## Hapln2 – Hyaluronan and proteoglycan link protein 2 in Rattus norvegicus [Q9ESM2]

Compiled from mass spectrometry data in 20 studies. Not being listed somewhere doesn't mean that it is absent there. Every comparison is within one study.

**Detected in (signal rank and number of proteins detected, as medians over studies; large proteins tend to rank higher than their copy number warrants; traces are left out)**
trigeminal ganglion [rank 380 of 4800 (1 study)]
spinal cord [rank 1100 of 5500 (4 studies, 450 to 1700)]
lateral septum [rank 1400 of 3800 (1 study)]
brain [rank 1300 of 2800 (3 studies, 690 to 1500)]
frontal cortex [rank 2000 of 5800 (2 studies, 1100 to 2900)]
spinal dorsal horn [rank 1200 of 1700 (1 study)]
neocortex [rank 1700 of 3300 (1 study)]
hippocampus [rank 2400 of 5000 (6 studies, 1000 to 3800)]
nucleus accumbens [rank 2800 of 5900 (2 studies, 2600 to 3000)]
medial prefrontal cortex [rank 2900 of 4500 (1 study)]

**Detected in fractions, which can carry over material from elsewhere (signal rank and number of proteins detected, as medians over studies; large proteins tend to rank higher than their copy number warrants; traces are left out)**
striatum, membranes [rank 500 of 2400 (1 study)]
frontal cortex, synaptosomes [rank 990 of 6700 (1 study)]

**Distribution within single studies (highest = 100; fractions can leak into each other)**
heart 100, kidney 31, brain 16, liver 15, down to spleen 1

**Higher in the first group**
cryoapplication spinal cord injury site vs intact (15 h) [spinal cord of adult Sprague-Dawley rats]: 2.3x (n=2)

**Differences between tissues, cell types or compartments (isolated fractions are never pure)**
skeletal muscle vs heart [Rattus norvegicus]: 2.1x lower (n=8, technical repeats)